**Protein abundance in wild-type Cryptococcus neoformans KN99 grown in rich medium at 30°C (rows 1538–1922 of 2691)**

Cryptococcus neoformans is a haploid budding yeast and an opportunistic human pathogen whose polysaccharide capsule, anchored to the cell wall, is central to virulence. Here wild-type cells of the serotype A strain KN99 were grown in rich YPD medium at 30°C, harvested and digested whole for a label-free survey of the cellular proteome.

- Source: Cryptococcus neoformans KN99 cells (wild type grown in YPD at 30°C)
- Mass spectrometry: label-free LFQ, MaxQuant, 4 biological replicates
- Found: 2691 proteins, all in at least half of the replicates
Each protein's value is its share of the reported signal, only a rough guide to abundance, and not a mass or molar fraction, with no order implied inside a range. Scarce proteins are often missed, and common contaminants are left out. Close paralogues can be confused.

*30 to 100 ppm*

| Symbol | Protein |
| --- | --- |
| ADI1 | Acireductone dioxygenase |
| ANXC1 | Annexin C1 |
| ATM1 | Iron-sulfur clusters transporter ATM1, mitochondrial |
| BNA1 | 3-hydroxyanthranilate 3,4-dioxygenase |
| CHS3 | Chitin synthase 3 |
| CNAG_00021 | S-adenosylmethionine decarboxylase proenzyme |
| CNAG_00064 | COPII-coated vesicle protein |
| CNAG_00073 | Nuclear mRNA splicing protein |
| CNAG_00101 | Inositolphosphorylceramide synthase subunit Kei1-domain-containing protein |
| CNAG_00180 | Ubiquitin carboxyl-terminal hydrolase |
| CNAG_00264 | Nuclease I |
| CNAG_00270 | Mitochondrial pyruvate carrier |
| CNAG_00279 | Uncharacterized protein |
| CNAG_00308 | Gly-X carboxypeptidase |
| CNAG_00347 | RNA helicase |
| CNAG_00363 | histidine kinase |
| CNAG_00389 | Iron-sulfur cluster assembly factor IBA57 homolog, mitochondrial |
| CNAG_00485 | Uncharacterized protein |
| CNAG_00497 | Uncharacterized protein |
| CNAG_00513 | Ribosome biogenesis protein NOP53 |
| CNAG_00536 | NADH dehydrogenase [ubiquinone] 1 alpha subcomplex subunit 1 |
| CNAG_00543 | Thiol methyltransferase 1 |
| CNAG_00563 | Uncharacterized protein |
| CNAG_00585 | Uncharacterized protein |
| CNAG_00638 | Guanine nucleotide-binding protein-like 1 |
| CNAG_00681 | Condensin complex subunit 3, variant |
| CNAG_00708 | Pre-mRNA-splicing factor SLT11 |
| CNAG_00720 | DNA repair protein RAD51 homolog |
| CNAG_00721 | Alpha-1,3-mannosyltransferase |
| CNAG_00734 | dihydroorotase |
| CNAG_00745 | non-specific serine/threonine protein kinase |
| CNAG_00764 | ATP-dependent RNA helicase |
| CNAG_00770 | DNA mismatch repair protein MSH2 |
| CNAG_00775 | U3 small nucleolar RNA-associated protein 15 |
| CNAG_00792 | ATP-binding cassette transporter |
| CNAG_00793 | DNA-directed RNA polymerases I, II, and III subunit RPABC1 |
| CNAG_00811 | Anthranilate phosphoribosyltransferase |
| CNAG_00823 | Cadmium ion transporter |
| CNAG_00845 | Establishment of cell polarity protein |
| CNAG_00897 | Glucosidase |
| CNAG_00914 | Glucosidase |
| CNAG_00919 | Carboxypeptidase |
| CNAG_00961 | Outer spore wall protein RRT8 |
| CNAG_00989 | Ubiquitin carboxyl-terminal hydrolase |
| CNAG_00996 | Dolichyl-phosphate-mannose--protein mannosyltransferase |
| CNAG_01024 | Translocation protein SEC72 |
| CNAG_01054 | RNA polymerase II subunit A C-terminal domain phosphatase SSU72 |
| CNAG_01058 | Nitric oxide synthase-interacting protein |
| CNAG_01108 | Allantoicase |
| CNAG_01128 | hydroxyacylglutathione hydrolase |
| CNAG_01159 | Pre-mRNA-splicing factor SLU7 |
| CNAG_01161 | Uncharacterized protein |
| CNAG_01169 | aspartyl aminopeptidase |
| CNAG_01183 | SH3 domain-containing protein |
| CNAG_01213 | Uncharacterized protein |
| CNAG_01241 | Enzyme regulator |
| CNAG_01250 | tRNA ligase |
| CNAG_01284 | ATPase |
| CNAG_01288 | Solute carrier family 25, member 33/36 |
| CNAG_01309 | ADP-ribosylation factor-like protein 1 |
| CNAG_01313 | Uncharacterized protein |
| CNAG_01330 | Nuclear pore complex protein Nup88 |
| CNAG_01355 | Thioredoxin |
| CNAG_01403 | Eclair-PA |
| CNAG_01412 | phosphatidate phosphatase |
| CNAG_01423 | Gfd2/YDR514C-like C-terminal domain-containing protein |
| CNAG_01438 | Transcription factor |
| CNAG_01471 | Mitochondrial protein |
| CNAG_01510 | Nucleoporin POM152 |
| CNAG_01540 | Dehydrogenase |
| CNAG_01554 | Sorting nexin-4 |
| CNAG_01562 | Uncharacterized protein |
| CNAG_01565 | Biotin-[acetyl-CoA-carboxylase] ligase |
| CNAG_01576 | mRNA stability protein |
| CNAG_01585 | Uncharacterized protein |
| CNAG_01590 | Large ribosomal subunit protein bL32m |
| CNAG_01593 | Ribosome biogenesis protein SSF1/2 |
| CNAG_01597 | DUF1783-domain-containing protein |
| CNAG_01623 | tRNA pseudouridine(55) synthase |
| CNAG_01647 | Translocation protein SEC66 |
| CNAG_01713 | Uncharacterized protein |
| CNAG_01734 | RNA helicase |
| CNAG_01755 | Nucleolar protein 9 |
| CNAG_01772 | Fe2OG dioxygenase domain-containing protein |
| CNAG_01777 | Glyoxylate reductase |
| CNAG_01794 | 2-hydroxyacid dehydrogenase |
| CNAG_01796 | Uncharacterized protein |
| CNAG_01798 | Phosphatase activator |
| CNAG_01800 | Uncharacterized protein |
| CNAG_01852 | CCR4-NOT transcription complex subunit 2 |
| CNAG_01861 | 26S proteasome non-ATPase regulatory subunit 10 |
| CNAG_01867 | Mitochondrial division protein 1 |
| CNAG_01879 | Carboxypeptidase |
| CNAG_01898 | Protein MAK11 |
| CNAG_01902 | General transcriptional repressor |
| CNAG_01914 | Mitochondrial protein |
| CNAG_01997 | Prephenate dehydrogenase [NADP(+)] |
| CNAG_02022 | DNA-directed RNA polymerase II subunit RPB3 |
| CNAG_02036 | Sugar phosphate transporter domain-containing protein |
| CNAG_02037 | Large subunit ribosomal protein L22 |
| CNAG_02070 | Uncharacterized protein |
| CNAG_02078 | Hydrolase |
| CNAG_02081 | alpha-1,2-Mannosidase |
| CNAG_02088 | Alcohol acetyltransferase |
| CNAG_02120 | TIGR01456 family HAD hydrolase |
| CNAG_02197 | Pinin/SDK/MemA protein domain-containing protein |
| CNAG_02223 | Vacuolar protein sorting/targeting protein 10 |
| CNAG_02262 | ATP-binding cassette transporter |
| CNAG_02280 | PRKR-interacting protein 1 |
| CNAG_02308 | DUF3074 domain-containing protein |
| CNAG_02327 | Xaa-Pro dipeptidase |
| CNAG_02328 | Pre-rRNA-processing protein TSR1 |
| CNAG_02396 | NF-kappa-B-activating protein C-terminal domain-containing protein |
| CNAG_02416 | Uncharacterized protein |
| CNAG_02459 | Atypical/ABC1/ABC1-A protein kinase |
| CNAG_02467 | MMS19 nucleotide excision repair protein |
| CNAG_02473 | Endoplasmic reticulum protein |
| CNAG_02487 | Very-long-chain (3R)-3-hydroxyacyl-CoA dehydratase |
| CNAG_02492 | Peptidyl-prolyl cis-trans isomerase |
| CNAG_02496 | DSBA-like thioredoxin domain-containing protein |
| CNAG_02520 | DNA-directed RNA polymerase III subunit RPC4 |
| CNAG_02530 | Pre-mRNA polyadenylation factor Fip1 domain-containing protein |
| CNAG_02534 | 2'-phosphotransferase |
| CNAG_02541 | Cyclin-dependent protein kinase inhibitor |
| CNAG_02567 | Metaxin glutathione S-transferase domain-containing protein |
| CNAG_02569 | Tetratricopeptide repeat protein 1 |
| CNAG_02674 | Thioredoxin |
| CNAG_02725 | proteasome endopeptidase complex |
| CNAG_02745 | RNase III domain-containing protein |
| CNAG_02785 | BD-FAE-like domain-containing protein |
| CNAG_02842 | Large ribosomal subunit protein mL46 N-terminal domain-containing protein |
| CNAG_02857 | Arrestin C-terminal-like domain-containing protein |
| CNAG_02886 | Proteasome subunit beta |
| CNAG_02933 | Quinone oxidoreductase |
| CNAG_02940 | Calcium/proton exchanger |
| CNAG_02952 | COX assembly mitochondrial protein |
| CNAG_02956 | Transcription factor IWS1 |
| CNAG_03019 | Long-chain acyl-CoA synthetase |
| CNAG_03055 | Bud site selection protein 20 |
| CNAG_03063 | CMP/dCMP-type deaminase domain-containing protein |
| CNAG_03064 | Nucleolar protein 16 |
| CNAG_03069 | Hydrolase |
| CNAG_03159 | Cytoplasmic protein |
| CNAG_03182 | U4/U6.U5 tri-snRNP-associated protein 3 |
| CNAG_03220 | Uncharacterized protein |
| CNAG_03261 | Zinc finger protein |
| CNAG_03287 | Golgi SNAP receptor complex member 1 |
| CNAG_03306 | Vesicle transport through interaction with t-SNAREs 1 |
| CNAG_03309 | Pre-mRNA-splicing factor CWC21 |
| CNAG_03325 | ChAPs family protein |
| CNAG_03332 | Replication factor C subunit 2/4 |
| CNAG_03341 | DNA replication licensing factor MCM2 |
| CNAG_03373 | Nascent polypeptide-associated complex subunit alpha-like UBA domain-containing protein |
| CNAG_03378 | C2H2-type domain-containing protein |
| CNAG_03456 | RWD domain-containing protein |
| CNAG_03528 | AP-2 complex subunit alpha |
| CNAG_03565 | Plasma membrane ATPase |
| CNAG_03623 | Malonic semialdehyde reductase |
| CNAG_03626 | Actin cross-linking protein |
| CNAG_03651 | Syntaxin 7 |
| CNAG_03673 | Serine/threonine-protein phosphatase |
| CNAG_03681 | peptidylprolyl isomerase |
| CNAG_03702 | Tubulin-folding cofactor B |
| CNAG_03762 | AdoMet-dependent rRNA methyltransferase SPB1 |
| CNAG_03766 | Ankyrin repeat-containing protein |
| CNAG_03793 | Uncharacterized protein |
| CNAG_03810 | Large subunit ribosomal protein L13 |
| CNAG_03832 | Alpha 1,2-mannosyltransferase |
| CNAG_03886 | ELYS-like domain-containing protein |
| CNAG_03888 | U4/U6 snRNA-associated-splicing factor PRP24 |
| CNAG_03897 | Protein BCP1 |
| CNAG_03900 | F-actin-capping protein subunit beta |
| CNAG_03917 | Nuclear pore complex protein Nup85 |
| CNAG_03940 | Elongator complex protein 2 |
| CNAG_03942 | THO complex subunit 2 |
| CNAG_03960 | Gly-Xaa carboxypeptidase |
| CNAG_03962 | DNA replication licensing factor MCM6 |
| CNAG_03976 | BZIP domain-containing protein |
| CNAG_03986 | Nam9 protein |
| CNAG_04022 | Translation initiation factor |
| CNAG_04064 | CHCH domain-containing protein |
| CNAG_04072 | 60S ribosome subunit biogenesis protein NIP7 |
| CNAG_04089 | Coatomer subunit zeta |
| CNAG_04111 | Lectin, mannose-binding 2 |
| CNAG_04130 | Zn(2)-C6 fungal-type domain-containing protein |
| CNAG_04131 | Antiviral helicase SKI2 |
| CNAG_04147 | ATP-dependent rRNA helicase RRP3 |
| CNAG_04182 | Uncharacterized protein |
| CNAG_04188 | O-methyltransferase |
| CNAG_04203 | Uncharacterized protein |
| CNAG_04222 | Protein SDA1 |
| CNAG_04236 | Pyridoxal phosphate phosphatase phospho2 |
| CNAG_04258 | Arf/Sar family protein |
| CNAG_04265 | VHS domain-containing protein |
| CNAG_04267 | Mitochondrial genome maintenance protein MGM101 |
| CNAG_04269 | Peptide hydrolase |
| CNAG_04279 | RanBP2-type domain-containing protein |
| CNAG_04292 | Large ribosomal subunit protein uL29m |
| CNAG_04332 | Large ribosomal subunit protein mL60 |
| CNAG_04348 | Chaperone |
| CNAG_04349 | Phospholipid/glycerol acyltransferase domain-containing protein |
| CNAG_04354 | Exopolyphosphatase |
| CNAG_04356 | TPR repeat-containing protein |
| CNAG_04395 | Protein BFR2 |
| CNAG_04399 | Pyridoxal phosphate homeostasis protein |
| CNAG_04475 | Phosphoglycerate mutase |
| CNAG_04505 | Guanine nucleotide-binding protein subunit alpha |
| CNAG_04540 | Translocation protein SEC62 |
| CNAG_04541 | Cleavage stimulation factor subunit 2 |
| CNAG_04588 | Transcription activator of gluconeogenesis ERT1 |
| CNAG_04611 | Ubiquitin-conjugating enzyme E2 H |
| CNAG_04642 | Tetraspanin Tsp2 |
| CNAG_04667 | Transcription factor Pcc1 |
| CNAG_04668 | NEDD8-conjugating enzyme UBC12 |
| CNAG_04680 | Uncharacterized protein |
| CNAG_04683 | 54S ribosomal protein L27, mitochondrial |
| CNAG_04692 | thymidylate synthase |
| CNAG_04712 | Solute carrier family 25 (Mitochondrial dicarboxylate transporter), member 10 |
| CNAG_04746 | ATP synthase regulation protein NCA2 |
| CNAG_04763 | Dolichyl-phosphate-mannose--protein mannosyltransferase |
| CNAG_04771 | Rab family protein |
| CNAG_04817 | BolA protein |
| CNAG_04838 | FHA domain-containing protein |
| CNAG_04903 | Uncharacterized protein |
| CNAG_04938 | NmrA-like domain-containing protein |
| CNAG_04986 | Prefoldin subunit 1 |
| CNAG_05001 | Thioredoxin domain-containing protein |
| CNAG_05095 | Pod-specific dehydrogenase SAC25 |
| CNAG_05101 | U3 small nucleolar RNA-associated protein 12 |
| CNAG_05103 | Transcription initiation factor IIF subunit beta |
| CNAG_05120 | Nicotinate phosphoribosyltransferase |
| CNAG_05215 | BSD domain-containing protein |
| CNAG_05219 | Uncharacterized protein |
| CNAG_05223 | RNA-polymerase II-associated protein 3-like C-terminal domain-containing protein |
| CNAG_05225 | Bud site selection protein 31 |
| CNAG_05352 | Acetyl-CoA transporter |
| CNAG_05353 | Nuclear pore complex protein Nup133 |
| CNAG_05363 | Pre-mRNA-splicing factor SYF2 |
| CNAG_05396 | LRP16 family protein |
| CNAG_05464 | Programmed cell death protein 5 |
| CNAG_05473 | Rrp15p-domain-containing protein |
| CNAG_05504 | GDSL Lipase/Acylhydrolase |
| CNAG_05534 | Pyridoxal reductase |
| CNAG_05559 | Sec39 domain-containing protein |
| CNAG_05568 | Septum formation protein Maf |
| CNAG_05571 | U3 small nucleolar RNA-associated protein 20 |
| CNAG_05597 | Adenylate kinase isoenzyme 6 homolog |
| CNAG_05635 | Large subunit ribosomal protein L19 |
| CNAG_05679 | Pre-mRNA-splicing factor ini1 |
| CNAG_05688 | V-type proton ATPase subunit F |
| CNAG_05690 | Histone deacetylase |
| CNAG_05700 | Endoplasmic reticulum protein |
| CNAG_05720 | GTPase inhibitor |
| CNAG_05721 | Multifunctional beta-oxidation protein |
| CNAG_05730 | Acyl-protein thioesterase 1 |
| CNAG_05751 | Large ribosomal subunit protein bL21m |
| CNAG_05782 | Chromatin modification-related protein EAF3 |
| CNAG_05797 | 5'-3' exoribonuclease |
| CNAG_05804 | Nuclear pore complex protein Nup188 |
| CNAG_05820 | Tryptophan aminotransferase |
| CNAG_05854 | Uncharacterized protein |
| CNAG_05881 | Mannosyltransferase |
| CNAG_05887 | Pre-mRNA-splicing factor 18 |
| CNAG_05894 | Dynein heavy chain, cytoplasmic |
| CNAG_05896 | Ubiquitin-activating enzyme E1-like |
| CNAG_05926 | U2 small nuclear ribonucleoprotein A' |
| CNAG_05927 | ATP synthase mitochondrial F1 complex assembly factor 1 |
| CNAG_06007 | U three protein 23 |
| CNAG_06098 | Glucosamine-6-phosphate isomerase |
| CNAG_06102 | ADP/ATP translocase |
| CNAG_06107 | G protein beta subunit-like |
| CNAG_06182 | DNA replication licensing factor MCM4 |
| CNAG_06196 | Synaptosomal-associated protein, 23kDa |
| CNAG_06244 | Uncharacterized protein |
| CNAG_06288 | RNA binding protein |
| CNAG_06333 | Replication factor C subunit 3 |
| CNAG_06340 | Pre-rRNA-processing protein TSR4 |
| CNAG_06356 | Mitochondrial protein |
| CNAG_06367 | U3 small nucleolar RNA-associated protein 3 |
| CNAG_06406 | Uncharacterized protein |
| CNAG_06412 | rRNA-processing protein EFG1 |
| CNAG_06450 | UBA domain-containing protein |
| CNAG_06465 | Transcription regulator |
| CNAG_06469 | Phospholipid-transporting ATPase |
| CNAG_06502 | Solute carrier family 25 (Mitochondrial carnitine/acylcarnitine transporter), member 20/29 |
| CNAG_06548 | ER membrane protein complex subunit 1 |
| CNAG_06564 | Clathrin-coated vesicle protein |
| CNAG_06577 | Uncharacterized protein |
| CNAG_06612 | Uncharacterized protein |
| CNAG_06617 | Metallo-dependent phosphatase |
| CNAG_06624 | Mitochondrial fusion protein |
| CNAG_06635 | General negative regulator of transcription subunit |
| CNAG_06642 | Serine/threonine-protein kinase TOR |
| CNAG_06648 | RNA polymerase-associated protein RTF1 |
| CNAG_06670 | HIV Tat-specific factor 1 |
| CNAG_06684 | Pre-rRNA-processing protein IPI3 |
| CNAG_06710 | ADF-H domain-containing protein |
| CNAG_06728 | Kinesin |
| CNAG_06741 | RNA helicase |
| CNAG_06742 | Pre-60S factor REI1 |
| CNAG_06748 | U three protein 7 |
| CNAG_06772 | Nucleoporin SEH1 |
| CNAG_06792 | Protein-vacuolar targeting-related protein |
| CNAG_06834 | Dolichyl-phosphate-mannose--protein mannosyltransferase |
| CNAG_06949 | HMG box domain-containing protein |
| CNAG_06967 | Phytase |
| CNAG_06998 | Protein transporter SEC61 subunit alpha |
| CNAG_07164 | Phospholipid scramblase |
| CNAG_07309 | Protein DOM34 homolog |
| CNAG_07341 | Peroxisomal biogenesis factor 11 |
| CNAG_07361 | Thioesterase domain-containing protein |
| CNAG_07375 | Guanyl-nucleotide exchange factor |
| CNAG_07418 | Defective in cullin neddylation protein |
| CNAG_07446 | Mitochondrial protein |
| CNAG_07665 | Uncharacterized protein |
| CNAG_07735 | U3 small nucleolar RNA-associated protein 25 |
| CNAG_07741 | Cytoplasmic protein |
| CNAG_07782 | Oxidoreductase |
| CNAG_07800 | Syntaxin-binding protein 1 |
| CNAG_07862 | fumarate reductase (NADH) |
| CNAG_07889 | Uncharacterized protein |
| CSR2 | Chitin synthase regulator 2 |
| GLG1 | Glycogenin |
| LSM4 | LSM complex subunit LSM4 |
| MET2 | Homoserine O-acetyltransferase |
| PSD1 | Phosphatidylserine decarboxylase proenzyme 1, mitochondrial |
| UNG1 | Uracil-DNA glycosylase |
| URE2 | Urease accessory protein 2 |

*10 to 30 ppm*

| Gene | Description |
| --- | --- |
| CNAG_00055 | BZIP domain-containing protein |
| CNAG_00182 | Vacuolar protein sorting-associated protein 29 |
| CNAG_00426 | UBA/TS-N domain-containing protein |
| CNAG_00427 | Type 2C protein Phosphatase |
| CNAG_00468 | AMP-dependent synthetase/ligase domain-containing protein |
| CNAG_00593 | Chalcone isomerase domain-containing protein |
| CNAG_00603 | Pre-rRNA-processing protein PNO1 |
| CNAG_00794 | Transmembrane protein |
| CNAG_00799 | Cellulase |
| CNAG_01315 | Protein transporter |
| CNAG_01380 | Phosphatidylserine decarboxylase |
| CNAG_01528 | Serine hydrolase domain-containing protein |
| CNAG_01542 | Taurine catabolism dioxygenase TauD |
| CNAG_01614 | U4/U6.U5 tri-snRNP-associated protein 2 |
| CNAG_01636 | Peptidyl-prolyl cis-trans isomerase |
| CNAG_01769 | Solute carrier family 25 (Mitochondrial aspartate/glutamate transporter), member 12/13 |
| CNAG_01821 | Uncharacterized protein |
| CNAG_01915 | Ribonucleoside-diphosphate reductase subunit M2 |
| CNAG_01988 | Bacteriophytochrome histidine kinase, variant |
| CNAG_02025 | DNA-directed RNA polymerase III subunit RPC3 |
| CNAG_02290 | Parafibromin |
| CNAG_02310 | Casein kinase II subunit beta |
| CNAG_02350 | Uncharacterized protein |
| CNAG_02471 | Translation initiation factor 3 N-terminal domain-containing protein |
| CNAG_02792 | Mitochondrial chaperone BCS1 |
| CNAG_02813 | Large ribosomal subunit protein uL30m |
| CNAG_02851 | Threonine aldolase |
| CNAG_02990 | Nuclear protein |
| CNAG_03003 | Chromatin structure-remodeling complex subunit SFH1 |
| CNAG_03020 | NTF2 domain-containing protein |
| CNAG_03148 | Structural maintenance of chromosomes protein |
| CNAG_03260 | Large subunit ribosomal protein L6 |
| CNAG_03286 | GOLD domain-containing protein |
| CNAG_03390 | AAA family ATPase |
| CNAG_03441 | Small subunit ribosomal protein S21 |
| CNAG_03513 | Ribosomal RNA-processing protein 7 |
| CNAG_03865 | Cytoplasmic protein |
| CNAG_04193 | Cbb3-type cytochrome c oxidase subunit CcoP N-terminal domain-containing protein |
| CNAG_04513 | DNA-directed RNA polymerase subunit beta |
| CNAG_04571 | rRNA adenine N(6)-methyltransferase |
| CNAG_04599 | 3-methyl-2-oxobutanoate hydroxymethyltransferase |
| CNAG_04739 | Cytochrome c oxidase assembly protein COX19 |
| CNAG_04840 | Sm protein B |
| CNAG_04977 | Pre-mRNA branch site protein p14 |
| CNAG_05247 | 1-acyl-sn-glycerol-3-phosphate acyltransferase |
| CNAG_05385 | Conserved oligomeric Golgi complex subunit 6 |
| CNAG_05400 | Minor histocompatibility antigen H13 |
| CNAG_05713 | Elongator complex protein 1 |
| CNAG_05761 | Cyclin-dependent kinases regulatory subunit |
| CNAG_06024 | Peroxisomal membrane protein PEX14 |
| CNAG_06604 | CUE domain-containing protein |
| CNAG_07591 | Mitochondrial metalloendopeptidase OMA1 |
| CNAG_07630 | U3 small nucleolar ribonucleoprotein protein IMP4 |
| CNAG_07747 | Acyl-coenzyme A oxidase |
| CNAG_07838 | Cytoplasmic protein |
| GLC3 | 1,4-alpha-glucan-branching enzyme |
| SEY1 | Protein SEY1 |